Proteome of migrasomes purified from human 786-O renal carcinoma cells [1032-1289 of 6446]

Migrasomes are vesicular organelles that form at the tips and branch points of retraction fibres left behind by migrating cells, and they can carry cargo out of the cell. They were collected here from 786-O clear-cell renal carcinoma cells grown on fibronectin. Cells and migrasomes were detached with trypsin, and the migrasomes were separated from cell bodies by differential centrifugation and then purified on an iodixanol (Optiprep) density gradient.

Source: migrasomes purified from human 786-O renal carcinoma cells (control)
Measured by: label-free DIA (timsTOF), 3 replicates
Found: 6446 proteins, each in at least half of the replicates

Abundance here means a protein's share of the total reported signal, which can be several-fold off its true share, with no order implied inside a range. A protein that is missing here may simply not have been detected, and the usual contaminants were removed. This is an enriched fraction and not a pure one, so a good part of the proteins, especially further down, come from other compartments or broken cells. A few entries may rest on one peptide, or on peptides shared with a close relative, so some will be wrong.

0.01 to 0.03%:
gene_name,protein_name,known_location
AAMP,Angio-associated migratory cell protein,cell membrane and cytoplasm
AARS2,"Alanine--tRNA ligase, mitochondrial",mitochondrion
ABCC1,Multidrug resistance-associated protein 1,cell membrane and basolateral cell membrane
ABHD10,"Palmitoyl-protein thioesterase ABHD10, mitochondrial",mitochondrion
ACAT2,"Acetyl-CoA acetyltransferase, cytosolic",cytoplasm and cytosol
ACOX3,Peroxisomal acyl-coenzyme A oxidase 3,peroxisome
ACSF2,"Medium-chain acyl-CoA ligase ACSF2, mitochondrial",mitochondrion
ACSL1,Long-chain-fatty-acid--CoA ligase 1,mitochondrion and peroxisome
ACTR3,Actin-related protein 3,cytoplasm and cytoskeleton
ADGRG1,Adhesion G-protein coupled receptor G1,cell membrane and secreted
ADGRL2,Adhesion G protein-coupled receptor L2,postsynaptic cell membrane
ADH5,Alcohol dehydrogenase class-3,cytoplasm
AKR1A1,Aldo-keto reductase family 1 member A1,cytoplasm and cytosol
ALDH3B1,Aldehyde dehydrogenase family 3 member B1,cell membrane
ALG2,"Alpha-1,3/1,6-mannosyltransferase ALG2",endoplasmic reticulum
AMFR,E3 ubiquitin-protein ligase AMFR,endoplasmic reticulum
ANAPC7,Anaphase-promoting complex subunit 7,cytoplasm and cytoskeleton
ANO6,Anoctamin-6,cell membrane
AP2A2,AP-2 complex subunit alpha-2,cell membrane and membrane
ASNS,Asparagine synthetase [glutamine-hydrolyzing],
ATOX1,Copper transport protein ATOX1,
ATP6AP1,V-type proton ATPase subunit S1,endoplasmic reticulum and cytoplasmic vesicle
B4GAT1,"Beta-1,4-glucuronyltransferase 1",Golgi
BCS1L,Mitochondrial chaperone BCS1,mitochondrion
BIRC5,Baculoviral IAP repeat-containing protein 5,cytoplasm and nucleus
BTN2A1,Butyrophilin subfamily 2 member A1,membrane
BZW1,eIF5-mimic protein 2,
CAB39,Calcium-binding protein 39,cytoplasm
CAPG,Macrophage-capping protein,nucleus and cytoplasm
CARMIL1,F-actin-uncapping protein LRRC16A,cytoplasm and cytoskeleton
CASK,Peripheral plasma membrane protein CASK,nucleus and cytoplasm
CC2D1A,Coiled-coil and C2 domain-containing protein 1A,cytoplasm and nucleus
CD276,CD276 antigen,membrane
CD70,CD70 antigen,cell membrane
CFL2,Cofilin-2,nucleus and cytoplasm
CHMP5,Charged multivesicular body protein 5,cytoplasm and cytosol
CNN3,Calponin-3,
COPA,Coatomer subunit alpha,cytoplasm and Golgi
COPS2,COP9 signalosome complex subunit 2,cytoplasm and nucleus
CSDE1,Cold shock domain-containing protein E1,cytoplasm and stress granule
CSNK2B,Casein kinase II subunit beta,nucleus
CTDSP1,Carboxy-terminal domain RNA polymerase II polypeptide A small phosphatase 1,nucleus
DBN1,Drebrin,cytoplasm and cell projection
DCTN1,Dynactin subunit 1,cytoplasm and cytoskeleton
DDX50,ATP-dependent RNA helicase DDX50,nucleus and nucleolus
DHODH,"Dihydroorotate dehydrogenase (quinone), mitochondrial",mitochondrion
DLAT,"Dihydrolipoyllysine-residue acetyltransferase component of pyruvate dehydrogenase complex, mitochondrial",mitochondrion
DLST,"Dihydrolipoyllysine-residue succinyltransferase component of 2-oxoglutarate dehydrogenase complex, mitochondrial",mitochondrion and nucleus
DNAJC13,DnaJ homolog subfamily C member 13,early endosome and early endosome membrane
DNM2,Dynamin-2,cytoplasm and cytoskeleton
DSG2,Desmoglein-2,cell membrane and cell junction
DSTN,Destrin,
DTYMK,Thymidylate kinase,
EIF1,Eukaryotic translation initiation factor 1,cytoplasm
EIF2S2,Eukaryotic translation initiation factor 2 subunit 2,cytoplasm and cytosol
EIF3F,Eukaryotic translation initiation factor 3 subunit F,cytoplasm
EIF3J,Eukaryotic translation initiation factor 3 subunit J,cytoplasm
EIF3M,Eukaryotic translation initiation factor 3 subunit M,cytoplasm
EIF4B,Eukaryotic translation initiation factor 4B,
ELOC,Elongin-C,nucleus
ENPP1,Ectonucleotide pyrophosphatase/phosphodiesterase family member 1,cell membrane and basolateral cell membrane
EOGT,EGF domain-specific O-linked N-acetylglucosamine transferase,endoplasmic reticulum
EPN3,Epsin-3,cytoplasm and perinuclear region
EPS8L2,Epidermal growth factor receptor kinase substrate 8-like protein 2,cytoplasm and cell projection
ERAP2,Endoplasmic reticulum aminopeptidase 2,endoplasmic reticulum
ERCC6L,DNA excision repair protein ERCC-6-like,chromosome and centromere
ERGIC3,Endoplasmic reticulum-Golgi intermediate compartment protein 3,endoplasmic reticulum and Golgi
ERP44,Endoplasmic reticulum resident protein 44,endoplasmic reticulum
ESYT1,Extended synaptotagmin-1,endoplasmic reticulum and cell membrane
EXT2,Exostosin-2,Golgi and endoplasmic reticulum
FABP5,Fatty acid-binding protein 5,cytoplasm and nucleus
FAF2,FAS-associated factor 2,cytoplasm and lipid droplet
FAHD2A,"Oxaloacetate tautomerase FAHD2A, mitochondrial",mitochondrion
FECH,"Ferrochelatase, mitochondrial",mitochondrion
FKBP3,Peptidyl-prolyl cis-trans isomerase FKBP3,nucleus
GALNT1,Polypeptide N-acetylgalactosaminyltransferase 1,Golgi and secreted
GATB,"Glutamyl-tRNA(Gln) amidotransferase subunit B, mitochondrial",mitochondrion
GCN1,Stalled ribosome sensor GCN1,cytoplasm
GET3,ATPase GET3,cytoplasm and endoplasmic reticulum
GGT1,Glutathione hydrolase 1 proenzyme,cell membrane
GLG1,Golgi apparatus protein 1,Golgi and cytoplasm
GLRX3,Glutaredoxin-3,cytoplasm and cytosol
GNA11,Guanine nucleotide-binding protein subunit alpha-11,cell membrane and cytoplasm
GNPAT,Dihydroxyacetone phosphate acyltransferase,peroxisome
GPX1,Glutathione peroxidase 1,cytoplasm and mitochondrion
GSPT1,Eukaryotic peptide chain release factor GTP-binding subunit ERF3A,
GUF1,"Translation factor GUF1, mitochondrial",mitochondrion
H1-4,Histone H1.4,nucleus and chromosome
HARS1,"Histidine--tRNA ligase, cytoplasmic",cytoplasm
HDLBP,Vigilin,cytoplasm and nucleus
HK2,Hexokinase-2,mitochondrion and cytoplasm
HMGB2,High mobility group protein B2,nucleus and chromosome
HMGCS1,"Hydroxymethylglutaryl-CoA synthase, cytoplasmic",cytoplasm
HNRNPDL,Heterogeneous nuclear ribonucleoprotein D-like,nucleus and cytoplasm
HSPA13,Heat shock 70 kDa protein 13,microsome and endoplasmic reticulum
HSPH1,Heat shock protein 105 kDa,cytoplasm
HYPK,Huntingtin-interacting protein K,nucleus and cytoplasm
IDH3A,"Isocitrate dehydrogenase [NAD] subunit alpha, mitochondrial",mitochondrion
INF2,Inverted formin-2,cytoplasm and perinuclear region
KARS1,Lysine--tRNA ligase,cytoplasm and cytosol
KCTD9,BTB/POZ domain-containing protein KCTD9,
KDSR,3-ketodihydrosphingosine reductase,endoplasmic reticulum
KIF4A,Chromosome-associated kinesin KIF4A,nucleus and cytoplasm
KIF5B,Kinesin-1 heavy chain,cytoplasm and cytoskeleton
KIFBP,KIF-binding protein,cytoplasm and cytoskeleton
KIRREL1,Kin of IRRE-like protein 1,cell membrane
KPNA3,Importin subunit alpha-4,cytoplasm and nucleus
KRT19,"Keratin, type I cytoskeletal 19",
LAMC2,Laminin subunit gamma-2,secreted and extracellular space
LNPEP,Leucyl-cystinyl aminopeptidase,cell membrane and secreted
LPCAT1,Lysophosphatidylcholine acyltransferase 1,endoplasmic reticulum and Golgi
LRPAP1,Alpha-2-macroglobulin receptor-associated protein,rough endoplasmic reticulum lumen and endoplasmic reticulum
LRRC59,Leucine-rich repeat-containing protein 59,microsome membrane and endoplasmic reticulum
LRRC8E,Volume-regulated anion channel subunit LRRC8E,cell membrane and endoplasmic reticulum
MAIP1,"m-AAA protease-interacting protein 1, mitochondrial",mitochondrion
MAN2B1,Lysosomal alpha-mannosidase,lysosome
MAP2K1,Dual specificity mitogen-activated protein kinase kinase 1,cytoplasm and cytoskeleton
MARCKSL1,MARCKS-related protein,cytoplasm and cytoskeleton
MAT2A,S-adenosylmethionine synthase isoform type-2,
MCUR1,Mitochondrial calcium uniporter regulator 1,mitochondrion
ME2,"NAD-dependent malic enzyme, mitochondrial",mitochondrion
MEAK7,MTOR-associated protein MEAK7,membrane and cytoplasm
MFGE8,Lactadherin,membrane and secreted
MGME1,Mitochondrial genome maintenance exonuclease 1,mitochondrion
MIA3,Transport and Golgi organization protein 1 homolog,endoplasmic reticulum
MMP14,Matrix metalloproteinase-14,cell membrane and melanosome
MOV10,Helicase MOV-10,cytoplasm and p-body
MRPL14,Large ribosomal subunit protein uL14m,mitochondrion
MRPL15,Large ribosomal subunit protein uL15m,mitochondrion
MRPL16,Large ribosomal subunit protein uL16m,mitochondrion
MRPL22,Large ribosomal subunit protein uL22m,mitochondrion
MRPL27,Large ribosomal subunit protein bL27m,mitochondrion
MRPL3,Large ribosomal subunit protein uL3m,mitochondrion
MRPL43,Large ribosomal subunit protein mL43,mitochondrion
MRPL46,Large ribosomal subunit protein mL46,mitochondrion
MRPL55,Large ribosomal subunit protein mL55,mitochondrion
MRPL57,Large ribosomal subunit protein mL63,mitochondrion
MRPS23,Small ribosomal subunit protein mS23,mitochondrion
MRPS33,Small ribosomal subunit protein mS33,mitochondrion
MRPS5,Small ribosomal subunit protein uS5m,mitochondrion
MRRF,"Ribosome-recycling factor, mitochondrial",mitochondrion
MTHFD2,"Bifunctional methylenetetrahydrofolate dehydrogenase/cyclohydrolase, mitochondrial",mitochondrion
MYO1E,Unconventional myosin-Ie,cytoplasm and cytoskeleton
NAA15,"N-alpha-acetyltransferase 15, NatA auxiliary subunit",cytoplasm and nucleus
NCSTN,Nicastrin,membrane and cytoplasmic vesicle membrane
NDUFA11,NADH dehydrogenase [ubiquinone] 1 alpha subcomplex subunit 11,mitochondrion
NDUFA12,NADH dehydrogenase [ubiquinone] 1 alpha subcomplex subunit 12,mitochondrion
NDUFA7,NADH dehydrogenase [ubiquinone] 1 alpha subcomplex subunit 7,mitochondrion
NDUFAF1,"Complex I intermediate-associated protein 30, mitochondrial",mitochondrion
NDUFB7,NADH dehydrogenase [ubiquinone] 1 beta subcomplex subunit 7,mitochondrion
NEB,Nebulin,cytoplasm and myofibril
NENF,Neudesin,secreted and extracellular space
NIBAN2,Protein Niban 2,cytoplasm and cytosol
NME1,Nucleoside diphosphate kinase A,cytoplasm and nucleus
NOL9,Polynucleotide 5'-hydroxyl-kinase NOL9,nucleus and nucleolus
NONO,Non-POU domain-containing octamer-binding protein,nucleus and nucleolus
NQO1,NAD(P)H dehydrogenase [quinone] 1,cytoplasm and cytosol
NRDC,Nardilysin,mitochondrion and cell projection
NT5DC2,5'-nucleotidase domain-containing protein 2,cytoplasm
NTMT1,N-terminal Xaa-Pro-Lys N-methyltransferase 1,nucleus
NUDCD1,NudC domain-containing protein 1,cytoplasm and nucleus
NUDT19,Acyl-coenzyme A diphosphatase NUDT19,peroxisome
OCIAD1,OCIA domain-containing protein 1,endosome
OCIAD2,OCIA domain-containing protein 2,endosome and mitochondrion
ODR4,Protein odr-4 homolog,membrane
ORMDL3,ORM1-like protein 3,endoplasmic reticulum
OS9,Protein OS-9,endoplasmic reticulum
PABPC4,Polyadenylate-binding protein 4,cytoplasm
PAFAH1B1,Platelet-activating factor acetylhydrolase IB subunit beta,cytoplasm and cytoskeleton
PAPSS2,Bifunctional 3'-phosphoadenosine 5'-phosphosulfate synthase 2,
PDPR,"Pyruvate dehydrogenase phosphatase regulatory subunit, mitochondrial",mitochondrion
PFDN4,Prefoldin subunit 4,nucleus and cytoplasm
PFDN5,Prefoldin subunit 5,nucleus and cytoplasm
PGD,"6-phosphogluconate dehydrogenase, decarboxylating",cytoplasm
PGLS,6-phosphogluconolactonase,cytoplasm
PI4KA,Phosphatidylinositol 4-kinase alpha,cytoplasm and cell membrane
PIGK,GPI-anchor transamidase,endoplasmic reticulum
PIK3R1,Phosphatidylinositol 3-kinase regulatory subunit alpha,
PLCB4,"1-phosphatidylinositol 4,5-bisphosphate phosphodiesterase beta-4",cell membrane
POLDIP2,Polymerase delta-interacting protein 2,mitochondrion and nucleus
POTEJ,POTE ankyrin domain family member J,
PPFIBP1,Liprin-beta-1,cytoplasm and cell cortex
PPP6R3,Serine/threonine-protein phosphatase 6 regulatory subunit 3,cytoplasm and nucleus
PRKAA1,5'-AMP-activated protein kinase catalytic subunit alpha-1,cytoplasm and nucleus
PSMC1,26S proteasome regulatory subunit 4,cytoplasm and nucleus
PSMC5,26S proteasome regulatory subunit 8,cytoplasm and nucleus
PSMD1,26S proteasome non-ATPase regulatory subunit 1,
PTK7,Inactive tyrosine-protein kinase 7,membrane and cell junction
QSOX2,Sulfhydryl oxidase 2,membrane and secreted
RAB18,Ras-related protein Rab-18,endoplasmic reticulum and Golgi
RAB21,Ras-related protein Rab-21,endoplasmic reticulum and Golgi
RAB8B,Ras-related protein Rab-8B,cell membrane and cytoplasmic vesicle
RAC2,Ras-related C3 botulinum toxin substrate 2,cytoplasm
RAP1GDS1,Rap1 GTPase-GDP dissociation stimulator 1,cytoplasm and cytosol
REEP5,Receptor expression-enhancing protein 5,endoplasmic reticulum and sarcoplasmic reticulum membrane
RHBDF2,Inactive rhomboid protein 2,endoplasmic reticulum and cell membrane
RIPK1,Receptor-interacting serine/threonine-protein kinase 1,cytoplasm and cell membrane
RNASET2,Ribonuclease T2,secreted and lysosome
RND3,Rho-related GTP-binding protein RhoE,Golgi
RO60,RNA-binding protein RO60,cytoplasm
RP2,Protein XRP2,cell membrane and cell projection
RPA3,Replication protein A 14 kDa subunit,nucleus
RPL18A,Large ribosomal subunit protein eL20,cytoplasm
RPL23A,Large ribosomal subunit protein uL23,cytoplasm and nucleus
RPL30,Large ribosomal subunit protein eL30,cytoplasm
RRBP1,Ribosome-binding protein 1,endoplasmic reticulum
RTCB,RNA-splicing ligase RtcB homolog,nucleus and cytoplasm
S100A16,Protein S100-A16,nucleus and nucleolus
SCARB2,Lysosome membrane protein 2,lysosome
SCD,Stearoyl-CoA desaturase,endoplasmic reticulum
SDHAF2,"Succinate dehydrogenase assembly factor 2, mitochondrial",mitochondrion
SDHB,"Succinate dehydrogenase [ubiquinone] iron-sulfur subunit, mitochondrial",mitochondrion
SELENOF,Selenoprotein F,endoplasmic reticulum
SLC25A4,ADP/ATP translocase 1,mitochondrion and membrane
SLC30A1,Proton-coupled zinc antiporter SLC30A1,cell membrane and basolateral cell membrane
SLC43A3,Equilibrative nucleobase transporter 1,basolateral cell membrane
SLC5A6,Sodium-dependent multivitamin transporter,cell membrane and apical cell membrane
SMDT1,"Essential MCU regulator, mitochondrial",mitochondrion
SNAP23,Synaptosomal-associated protein 23,cell membrane and synapse
SND1,Staphylococcal nuclease domain-containing protein 1,cytoplasm and nucleus
SRP68,Signal recognition particle subunit SRP68,cytoplasm and nucleus
SRSF7,Serine/arginine-rich splicing factor 7,nucleus and cytoplasm
SSRP1,FACT complex subunit SSRP1,nucleus and nucleolus
STK10,Serine/threonine-protein kinase 10,cell membrane
STOM,Stomatin,cell membrane and cytoplasm
STRAP,Serine-threonine kinase receptor-associated protein,cytoplasm and nucleus
STXBP2,Syntaxin-binding protein 2,
SYPL1,Synaptophysin-like protein 1,cytoplasmic vesicle membrane and melanosome
TARDBP,TAR DNA-binding protein 43,nucleus and cytoplasm
TAX1BP3,Tax1-binding protein 3,cytoplasm and nucleus
TGM2,Protein-glutamine gamma-glutamyltransferase 2,cytoplasm and cytosol
TGOLN2,Trans-Golgi network integral membrane protein 2,cell membrane and Golgi
TIMM29,Mitochondrial import inner membrane translocase subunit Tim29,mitochondrion
TK1,"Thymidine kinase, cytosolic",cytoplasm
TM4SF18,Transmembrane 4 L6 family member 18,membrane
TMA7,Translation machinery-associated protein 7,
TMED1,Transmembrane emp24 domain-containing protein 1,cell membrane and endoplasmic reticulum
TMEM33,Transmembrane protein 33,endoplasmic reticulum and melanosome
TMOD3,Tropomodulin-3,cytoplasm and cytoskeleton
TMX2,Thioredoxin-related transmembrane protein 2,endoplasmic reticulum and mitochondrion
TNPO3,Transportin-3,nucleus and cytoplasm
TOMM22,Mitochondrial import receptor subunit TOM22 homolog,mitochondrion
TPBG,Trophoblast glycoprotein,cell membrane
TRIO,Triple functional domain protein,cytoplasm and cell projection
TTC17,Tetratricopeptide repeat protein 17,cytoplasm and cell membrane
TTC19,"Tetratricopeptide repeat protein 19, mitochondrial",mitochondrion
UBE2V1,Ubiquitin-conjugating enzyme E2 variant 1,nucleus
UBTD2,Ubiquitin domain-containing protein 2,cytoplasm
UGP2,UTP--glucose-1-phosphate uridylyltransferase,cytoplasm
UXS1,UDP-glucuronic acid decarboxylase 1,Golgi
VAMP2,Vesicle-associated membrane protein 2,cytoplasmic vesicle and secretory vesicle
VPS28,Vacuolar protein sorting-associated protein 28 homolog,cell membrane and late endosome membrane
VPS35,Vacuolar protein sorting-associated protein 35,cytoplasm and membrane
XXYLT1,Xyloside xylosyltransferase 1,endoplasmic reticulum
YARS1,"Tyrosine--tRNA ligase, cytoplasmic",cytoplasm and nucleus
YES1,Tyrosine-protein kinase Yes,cell membrane and cytoplasm
ZDHHC7,Palmitoyltransferase ZDHHC7,Golgi
ZZEF1,Zinc finger ZZ-type and EF-hand domain-containing protein 1,